# crn-3 (Exosome complex component 10 homolog) in Caenorhabditis elegans [G5EBX6]

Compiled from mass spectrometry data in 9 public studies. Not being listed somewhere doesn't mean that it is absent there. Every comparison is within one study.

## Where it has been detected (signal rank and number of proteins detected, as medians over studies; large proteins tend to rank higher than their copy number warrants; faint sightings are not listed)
- gonad — #1300 of 2500 (1 study)
- whole animal — #2700 of 5000 (3 studies, 2200 to 2800)
- young adult — #2800 of 5400 (1 study)
- whole body — #2800 of 5300 (2 studies)
- larva — #2300 of 3300 (1 study)
- L4 larva — #3600 of 6000 (1 study)

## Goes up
- ncl-1 RNAi vs control RNAi at adult day 6 [whole adult Caenorhabditis elegans worms fed E. coli HT115]: 1.7-fold (n=5)